Title: PF3D7_1406000 RNA-binding protein 8A, putative, Plasmodium falciparum [Q8IM34]

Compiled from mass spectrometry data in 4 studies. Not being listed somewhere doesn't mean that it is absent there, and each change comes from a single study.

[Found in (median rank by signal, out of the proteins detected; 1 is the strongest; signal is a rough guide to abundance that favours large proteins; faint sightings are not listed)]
  asexual blood stage (Plasmodium falciparum with Homo sapiens)	no. 1000 of 5900 (1 study)
  cultured cells	no. 1400 of 3800 (2 studies, 1200 to 1500)
  gametocytes	no. 1700 of 4700 (1 study)
  stage V gametocytes	no. 1400 of 2300 (1 study)